Protein levels in mouse NIH3T3 fibroblasts sorted in G2/M versus G1 phase

Asynchronously growing NIH3T3 mouse fibroblasts were fixed, immunostained for cell cycle markers and sorted by flow cytometry into G1, S and G2/M populations for proteomics, so no synchronization was used. This comparison sets cells in G2 or mitosis against cells in G1. Many mitotic proteins are made in S and G2 and are destroyed by the anaphase-promoting complex (APC/C) as cells leave mitosis.

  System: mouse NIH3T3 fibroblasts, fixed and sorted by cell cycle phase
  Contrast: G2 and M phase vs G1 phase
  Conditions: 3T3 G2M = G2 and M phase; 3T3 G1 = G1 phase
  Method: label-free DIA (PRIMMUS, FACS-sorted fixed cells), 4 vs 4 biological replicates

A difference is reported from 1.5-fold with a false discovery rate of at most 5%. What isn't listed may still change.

Of 6685 proteins tested, 44 were higher and 1 lower in “3T3 G2M” than in “3T3 G1”.

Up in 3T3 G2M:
Gene,Accession,Protein name,Fold change,q
Cdc20,Q9JJ66,Cell division cycle protein 20 homolog,14-fold,0.0009
Gtse1,Q8R080,G2 and S phase-expressed protein 1,11-fold,0.0009
Prc1,Q99K43,Protein regulator of cytokinesis 1,11-fold,0.0007
Cdca5,Q9CPY3,Sororin,9.1-fold,0.007
Hmmr,Q00547,Hyaluronan mediated motility receptor,9-fold,6e-05
Plk1,Q07832,Serine/threonine-protein kinase PLK1,8.6-fold,6e-05
Rrm2,P11157,Ribonucleoside-diphosphate reductase subunit M2,8-fold,0.0006
Tpx2,A2APB8,Targeting protein for Xklp2,6.6-fold,6e-05
Aurkb,O70126,Aurora kinase B,5.6-fold,0.0002
Prr11,Q8BHE0,Proline-rich protein 11,5.6-fold,0.002
Incenp,Q9WU62,Inner centromere protein,5.4-fold,0.006
Ska3,Q8C263,SKA complex subunit 3,5.2-fold,0.01
Cenpe,Q6RT24,Centromere-associated protein E,4.6-fold,0.002
Ect2,Q07139,Protein ECT2,4.1-fold,0.004
Espl1,P60330,Separin,4-fold,0.03
Kif20a,P97329,Kinesin-like protein KIF20A,4-fold,0.0009
Kif11,Q6P9P6,Kinesin-like protein KIF11,3.8-fold,0.001
Racgap1,Q9WVM1,Rac GTPase-activating protein 1,3.5-fold,0.002
Nusap1,Q9ERH4,Nucleolar and spindle-associated protein 1,3.5-fold,0.005
Kif22,Q3V300,Kinesin-like protein KIF22,3.5-fold,0.002
Tacc3,Q9JJ11,Transforming acidic coiled-coil-containing protein 3,3.3-fold,0.0007
Cdca8,Q8BHX3,Borealin,2.8-fold,0.02
Ckap2,Q3V1H1,Cytoskeleton-associated protein 2,2.8-fold,0.0009
Spag5,Q7TME2,Sperm-associated antigen 5,2.7-fold,0.004
Brca1,P48754,Breast cancer type 1 susceptibility protein homolog,2.7-fold,0.04
Anln,Q8K298,Anillin,2.6-fold,0.04
Smtn,Q921U8,Smoothelin,2.6-fold,0.002
Ndc80,Q9D0F1,Kinetochore protein NDC80 homolog,2.6-fold,0.01
Diaph3,Q9Z207,Protein diaphanous homolog 3,2.5-fold,0.004
Kif23,E9Q5G3,Kinesin-like protein KIF23,2.4-fold,0.02
Ube2s,Q921J4,Ubiquitin-conjugating enzyme E2 S,2.2-fold,0.02
Dlgap5,Q8K4R9,Disks large-associated protein 5,1.7-fold,0.01
Mki67,E9PVX6,Proliferation marker protein Ki-67,1.6-fold,0.01
Kif2c,Q922S8,Kinesin-like protein KIF2C,1.5-fold,0.02

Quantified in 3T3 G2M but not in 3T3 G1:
Symbol,Accession,Protein,Replicates detected
Ccnb1,P24860,G2/mitotic-specific cyclin-B1,4/4
Ccna2,P51943,Cyclin-A2,4/4
Fam111a,Q9D2L9,Serine protease FAM111A,4/4
Enkd1,Q7TSV9,Enkurin domain-containing protein 1,4/4
Ckap2l,Q7TS74,Cytoskeleton-associated protein 2-like,4/4
Gmnn,O88513,Geminin,4/4
Pimreg,Q8BFY7,Protein PIMREG,4/4
Cdca2,Q14B71,Cell division cycle-associated protein 2,4/4
Sgo1,Q9CXH7,Shugoshin 1,4/4
Aspm,Q8CJ27,Abnormal spindle-like microcephaly-associated protein homolog,4/4

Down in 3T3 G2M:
Gene,Accession,Name,Fold change,q
Cdt1,Q8R4E9,DNA replication factor Cdt1,1.9-fold,0.01

The proteins higher in G2/M include many components of the mitotic machinery: Cdc20, Plk1, the chromosomal passenger proteins Aurora B, INCENP and borealin, kinetochore components such as Ndc80 and CENP-E, and cytokinesis factors such as Prc1, Ect2, Racgap1 and anillin. Cyclin B1, cyclin A2 and geminin were detected in G2/M cells but not in G1 cells. The licensing factor Cdt1 is lower in G2/M, in line with its degradation after S phase begins.